## Dmel\CG15814 (FI05221p), Drosophila melanogaster

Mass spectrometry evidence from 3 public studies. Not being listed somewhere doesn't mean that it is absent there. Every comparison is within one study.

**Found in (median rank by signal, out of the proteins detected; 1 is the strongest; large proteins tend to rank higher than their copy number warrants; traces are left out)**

  larva  #3100 of 5000 (1 study)

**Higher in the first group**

  Fl(2)d knockdown vs lacZ control knockdown, in Drosophila S2R+ cells: 1.7-fold (n=4)

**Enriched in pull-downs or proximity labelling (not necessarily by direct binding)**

  detour:GFP pull-down vs GFP alone, in anti-GFP pull-downs from Drosophila S2 cells vs anti-GFP pull-downs from Drosophila S2 cells expressing GFP: quantified only in detour:GFP (n=3)